Atp6v1e1 V-type proton ATPase subunit E 1 in Mus musculus (entries 1 to 248 of 497)

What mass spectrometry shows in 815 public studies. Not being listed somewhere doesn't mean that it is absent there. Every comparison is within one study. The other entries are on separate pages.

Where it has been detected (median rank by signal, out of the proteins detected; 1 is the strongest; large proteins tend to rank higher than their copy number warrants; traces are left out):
olfactory bulb	#43 of 3600 (3 studies, 12 to 180)
hippocampal CA pyramidal cell layer	#60 of 3800 (1 study)
midbrain	#78 of 5100 (1 study)
dentate gyrus granule cell layer	#72 of 3700 (1 study)
dentate gyrus	#90 of 3800 (2 studies, 79 to 100)
prefrontal cortex	#110 of 5600 (4 studies, 79 to 220)
cultured hippocampal neurons	#110 of 4400 (1 study)
striatum	#120 of 4700 (11 studies, middle half 89 to 180)
frontal cortex	#120 of 4200 (3 studies, 9 to 230)
kidney tubules	#140 of 6100 (2 studies, 100 to 180)
N9 microglia	#160 of 6300 (1 study)
thalamus	#160 of 5200 (2 studies, 160 to 170)
brain	#160 of 4400 (45 studies, middle half 120 to 240)
Hoxb8-derived macrophages	#170 of 5100 (2 studies, 110 to 240)
Purkinje cells	#120 of 2600 (1 study)
hippocampus	#150 of 4100 (47 studies, middle half 120 to 230)
corpus callosum	#180 of 5100 (2 studies, 150 to 210)
motor cortex	#120 of 2100 (1 study)
cerebral cortex	#170 of 4400 (16 studies, middle half 130 to 240)
brainstem	#190 of 5000 (2 studies, 160 to 220)
cultured microglia	#250 of 7000 (1 study)
neural retina	#240 of 6200 (2 studies, 230 to 250)
macrophages	#230 of 5500 (2 studies, 180 to 270)
spinal cord	#180 of 3300 (6 studies, 160 to 260)
retina	#170 of 3100 (15 studies, middle half 160 to 230)
bone marrow-derived dendritic cells (Mus musculus with Murine coronavirus)	#160 of 2600 (1 study)
mixed forebrain culture	#180 of 3300 (1 study)
ventral tegmental area	#190 of 3200 (1 study)
primary neurons	#250 of 5000 (2 studies, 59 to 430)
hippocampal neurons	#310 of 7300 (2 studies, 230 to 390)
preosteoclasts	#280 of 5600 (1 study)
medial prefrontal cortex	#180 of 2400 (1 study)
renal proximal tubule cells	#170 of 2000 (1 study)
hypothalamus	#240 of 3900 (9 studies, middle half 150 to 330)
BV-2 cells	#300 of 6000 (5 studies, 230 to 1300)
bone marrow-derived macrophages	#240 of 3600 (13 studies, middle half 190 to 520)
nucleus accumbens	#160 of 1700 (4 studies, 150 to 210)
cortex	#200 of 2500 (5 studies, 140 to 310)
somatosensory cortex	#64 of 250 (1 study)
kidney cortex	#170 of 1800 (1 study)
osteoclasts	#240 of 3400 (1 study)
splenic red pulp macrophages	#340 of 6400 (1 study)
3T3-L1 adipocytes	#230 of 3000 (1 study)
cerebellum	#260 of 3600 (11 studies, middle half 160 to 320)
forebrain	#300 of 4700 (2 studies, 89 to 510)
caudate putamen	#170 of 1500 (1 study)
medial forebrain bundle	#180 of 1500 (1 study)
immortalized bone marrow-derived macrophages	#310 of 4400 (5 studies, 140 to 1300)
alveolar macrophages	#300 of 4000 (1 study)
kidney	#320 of 4600 (29 studies, middle half 280 to 440)
ventral mesencephalon	#180 of 1500 (1 study)
gonadal white adipocytes	#430 of 7600 (1 study)
cortical neurons (Mus musculus with West Nile virus)	#350 of 4800 (1 study)
peritoneal macrophages	#420 of 6800 (1 study)
MIN6 cells	#390 of 5600 (2 studies, 290 to 480)
bone marrow-derived dendritic cells	#280 of 2900 (2 studies, 140 to 420)
cortical neurons	#370 of 4900 (9 studies, middle half 220 to 460)
cortico-hippocampal neurons	#340 of 3800 (1 study)
abscess interface (Mus musculus with Staphylococcus aureus)	#260 of 2200 (1 study)
E0771 cells	#430 of 6000 (1 study)
NSC-34 cells	#440 of 6300 (1 study)
rod photoreceptors	#180 of 1100 (1 study)
cone photoreceptors	#190 of 1100 (1 study)
suprachiasmatic nucleus	#220 of 1500 (1 study)
bone marrow-derived macrophages (Mus musculus with Mycobacterium avium)	#270 of 2100 (1 study)
kidney (Mus musculus with Mouse kidney parvovirus)	#270 of 2100 (1 study)
B16 cells	#460 of 5600 (1 study)
late 2-cell embryo	#450 of 5200 (2 studies, 320 to 570)
pancreatic cancer cells	#530 of 7100 (1 study)
cortical astrocytes	#510 of 6500 (1 study)
forebrain excitatory neurons	#430 of 4700 (1 study)
glomerulus	#420 of 4200 (5 studies, 340 to 590)
Hoxb8-derived neutrophils	#400 of 3900 (1 study)
IMG microglial cells	#570 of 7700 (2 studies, 530 to 620)
monocytic MDSCs	#280 of 1900 (1 study)
BMA3.1A7 cells	#490 of 5500 (1 study)
late 1-cell embryo	#480 of 5200 (2 studies, 340 to 610)
blood myeloid cells	#520 of 6000 (1 study)
mast cells	#550 of 6600 (1 study)
J774A.1 cells	#530 of 5900 (1 study)
hippocampal slice culture	#290 of 1800 (1 study)
circle of Willis	#440 of 4000 (1 study)
kidney abscess (Mus musculus with Staphylococcus aureus)	#320 of 2100 (1 study)
large intestine	#600 of 7300 (1 study)
type II pneumocytes	#280 of 1600 (1 study)
paw skin	#590 of 6900 (2 studies, 560 to 620)
Paneth cells	#480 of 4600 (1 study)
peripheral nerve	#390 of 2900 (1 study)
dorsal root ganglion	#640 of 7900 (3 studies, 560 to 720)
pancreatic islets	#540 of 5500 (7 studies, 270 to 590)
Paneth cells (Mus musculus with Salmonella enterica)	#500 of 4600 (1 study)
bone marrow neutrophils	#480 of 4000 (3 studies, 400 to 660)
immortalized macrophages	#450 of 3400 (2 studies, 170 to 730)
MII oocytes	#480 of 3800 (4 studies, 330 to 840)
gonadal adipose tissue	#650 of 6400 (1 study)
CGR8 cells	#640 of 6000 (1 study)
pulmonary artery smooth muscle cells	#410 of 2200 (1 study)
cancer-associated fibroblasts	#650 of 5500 (1 study)
sciatic nerve	#670 of 5500 (6 studies, 440 to 950)
RAW264.7 cells	#570 of 3800 (6 studies, 370 to 790)
cortical cultures (Mus musculus with Human alphaherpesvirus 1)	#590 of 4100 (1 study)
spinal cord macrophages	#840 of 8400 (1 study)
epididymal white adipose tissue	#640 of 4800 (5 studies, 530 to 2000)
cortical cultures	#600 of 4200 (1 study)
liver-recruited macrophages	#630 of 4600 (1 study)
kidney glomerulus	#910 of 8800 (1 study)
femur	#770 of 6200 (1 study)
B16-F10 cells	#860 of 7400 (1 study)
intestine	#880 of 7600 (3 studies, 300 to 910)
Neuro-2a cells	#600 of 3500 (3 studies, 500 to 920)
urine	#370 of 1300 (2 studies, 340 to 400)
spermatogonia	#800 of 5900 (2 studies, 470 to 1100)
C2C12 cells	#820 of 6100 (2 studies, 780 to 860)
bone marrow monocytes	#680 of 4100 (1 study)
Y1 cells	#640 of 3400 (1 study)
stomach	#960 of 7700 (3 studies, 580 to 1400)
lung fibroblasts	#930 of 7100 (1 study)
cerebral microvessels	#530 of 2300 (1 study)
blastocyst	#730 of 4300 (4 studies, 560 to 1600)
AML cells	#830 of 5600 (1 study)
pluripotent stem cells	#940 of 7000 (1 study)
lung tumor	#850 of 5500 (1 study)
NIH-3T3 cells	#800 of 4900 (7 studies, 130 to 1500)
pelvis	#900 of 6100 (1 study)
lens	#640 of 3100 (2 studies)
peritoneal mast cells	#800 of 4700 (1 study)
bEnd.3 cells	#860 of 5300 (2 studies, 730 to 980)
RAW264.7 cells (Mus musculus with Streptococcus suis)	#630 of 2800 (1 study)
lung neutrophils	#750 of 4000 (2 studies, 350 to 1100)
neural progenitor cells	#810 of 4600 (2 studies, 760 to 860)
hematopoietic progenitor cells	#970 of 6600 (1 study)
reprogrammed hepatocytes	#780 of 3800 (1 study)
4-cell embryo	#530 of 1700 (4 studies, 340 to 1100)
oocytes	#680 of 2800 (6 studies, 160 to 1400)
thymus	#1100 of 7800 (3 studies, 960 to 1200)
visceral adipose tissue	#1000 of 6300 (2 studies, 630 to 1400)
forearm bone	#1000 of 6400 (1 study)
aortic arch	#540 of 1700 (1 study)
peritoneal exudate cells	#910 of 4700 (1 study)
small intestine	#1000 of 6000 (2 studies, 570 to 1500)
liver sinusoidal endothelial cells	#1100 of 6500 (1 study)
metaphase II oocytes	#540 of 1600 (1 study)
brain endothelial cells	#880 of 4300 (5 studies, 450 to 1300)
cardiac endothelial cells	#620 of 2100 (1 study)
8-cell embryo	#590 of 1900 (4 studies, 370 to 1100)
embryo head	#1200 of 7400 (1 study)
lung	#1000 of 5400 (20 studies, middle half 790 to 1100)
spleen	#1100 of 6600 (11 studies, middle half 910 to 1600)
gonadal white adipose tissue	#450 of 1000 (1 study)
NCU10K cells	#830 of 3600 (1 study)
lens fiber cells	#670 of 2300 (1 study)
embryonic cerebral cortex	#1100 of 6200 (2 studies)
LM3 cells	#1100 of 5800 (1 study)
morula	#690 of 2400 (4 studies, 430 to 1700)
reticulocytes	#630 of 2000 (1 study)
inhibitory forebrain neurons	#880 of 3800 (1 study)
LLC cells	#1100 of 5500 (1 study)
skin fibroblasts	#1100 of 5400 (1 study)
subcutaneous adipose tissue	#1100 of 6200 (2 studies, 800 to 1500)
blood basophils	#880 of 3700 (1 study)
spermatocytes	#1200 of 7000 (1 study)
bone marrow	#990 of 4400 (4 studies, 380 to 1200)
oocytes and preimplantation embryos	#760 of 2600 (1 study)
blood progenitor cells	#1400 of 8300 (1 study)
Hepa 1-6 cells	#1200 of 6100 (2 studies, 930 to 1400)
neuroblastoma tumor	#1400 of 8200 (2 studies, 800 to 1900)
diaphragm	#1200 of 6100 (1 study)
germinal vesicle oocytes	#920 of 3800 (2 studies, 540 to 1300)
intestinal epithelial cells	#1300 of 7300 (1 study)
spinal cord stem cell cultures	#1100 of 4900 (1 study)
forepaw	#900 of 3500 (1 study)
GT1-7 cells	#930 of 3700 (1 study)
γδT17 cells	#1200 of 6100 (1 study)
pericytes	#1100 of 5000 (1 study)
Hoxb8-FL cells	#810 of 2600 (1 study)
pancreas	#1300 of 7000 (3 studies, 490 to 1900)
prostate	#890 of 3100 (2 studies, 830 to 940)
muscle-tendon junction	#950 of 3400 (1 study)
subcutaneous white adipose tissue	#1300 of 6100 (3 studies, 690 to 1700)
calvarial osteoblasts	#1100 of 4800 (1 study)
hepatocytes	#1200 of 5300 (4 studies, 380 to 2500)
sublingual gland	#1000 of 3900 (1 study)
AML12 cells	#1100 of 4100 (3 studies, 860 to 1200)
1-cell embryo	#740 of 2000 (2 studies, 550 to 930)
embryonic stem cells	#1200 of 5000 (25 studies, middle half 940 to 1400)
2-cell embryo	#720 of 1800 (2 studies, 540 to 900)
CD4+ T cells	#1400 of 7100 (7 studies, 1200 to 2300)
tenocytes	#1300 of 6200 (1 study)
bone marrow inflammatory monocytes	#1400 of 6700 (1 study)
back skin	#1000 of 3600 (1 study)
KP-1 cells	#1000 of 3600 (1 study)
adipose tissue	#1400 of 6500 (1 study)
calvaria	#1200 of 4600 (1 study)
alveolar type 2 cells	#1100 of 3700 (1 study)
microglia	#1300 of 5200 (9 studies, middle half 1100 to 2300)
embryo	#1300 of 5400 (2 studies, 1100 to 1500)
Hoxb8 progenitor cells	#1200 of 4800 (1 study)
fibroblasts	#1400 of 6400 (2 studies, 1000 to 1800)
neocortex	#1300 of 5100 (1 study)
skeletal muscle	#1100 of 3700 (11 studies, middle half 970 to 1500)
hepatoma cells	#1700 of 8600 (1 study)
glomeruli	#1800 of 9700 (1 study)
primary hepatocytes	#1300 of 4900 (2 studies, 610 to 1900)
brown adipose tissue	#1200 of 4300 (11 studies, middle half 920 to 1300)
synovial fluid	#800 of 2000 (1 study)
kidney medullary cells	#1200 of 4200 (1 study)
EpH4 cells	#780 of 1800 (1 study)
mammary tumor cells	#970 of 2800 (2 studies, 780 to 1200)
C2C12 myotubes	#1100 of 3800 (3 studies, 670 to 1200)
somites	#1600 of 7500 (1 study)
MEF cells	#1300 of 5100 (1 study)
submandibular gland	#1200 of 3900 (1 study)
skin	#960 of 2600 (4 studies, 710 to 1200)
embryonic fibroblasts	#1300 of 5000 (25 studies, middle half 1200 to 1700)
right atrium	#1400 of 5500 (2 studies, 1100 to 1800)
marginal zone B cells	#1400 of 4900 (1 study)
splenic marginal zone B cells	#1400 of 4900 (1 study)
primary myoblasts	#1400 of 5000 (2 studies, 880 to 1900)
round spermatids	#1500 of 6100 (2 studies, 980 to 2100)
cochlea	#700 of 1300 (1 study)
intestinal crypts	#1300 of 4100 (1 study)
cortical GFP-negative cells	#1200 of 3900 (2 studies, 1100 to 1400)
lymph node fibroblastic reticular cells	#1000 of 2800 (1 study)
neural stem cells	#1300 of 4000 (3 studies, 1000 to 1500)
left atrium	#1500 of 5300 (2 studies, 1100 to 1800)
KPK cells	#1200 of 3700 (1 study)
activated B cells	#1800 of 7800 (2 studies, 1700 to 1900)
posterior presomitic mesoderm	#1700 of 7400 (1 study)
jejunum	#1500 of 5400 (3 studies, 1300 to 2900)
MH22a cells	#1600 of 6300 (1 study)
sperm	#1400 of 4600 (2 studies, 1200 to 1500)
anterior presomitic mesoderm	#1800 of 7500 (1 study)
CD8+ T cells	#1700 of 6500 (14 studies, middle half 1300 to 1900)
cytotoxic T cells	#1700 of 6600 (5 studies, 1100 to 2000)
gastric epithelial cells	#1400 of 4400 (1 study)
gastruloids	#1500 of 5000 (1 study)
small cell lung cancer cells	#1600 of 5700 (1 study)
soleus muscle	#1400 of 4200 (5 studies, 1200 to 1700)
thoracic aorta	#1900 of 7900 (1 study)
saliva	#1100 of 2700 (1 study)
distal colon	#1700 of 6000 (1 study)
intestinal organoids	#1500 of 4600 (3 studies, 1300 to 1500)
liver	#1500 of 4800 (83 studies, middle half 1100 to 1900)
glomerular endothelial cells	#1400 of 4000 (1 study)
proximal colon	#1700 of 5900 (1 study)
natural killer cells	#1500 of 4600 (2 studies, 620 to 2400)
muscle	#1300 of 3500 (1 study)
bronchoalveolar lavage fluid	#960 of 1900 (2 studies, 700 to 1200)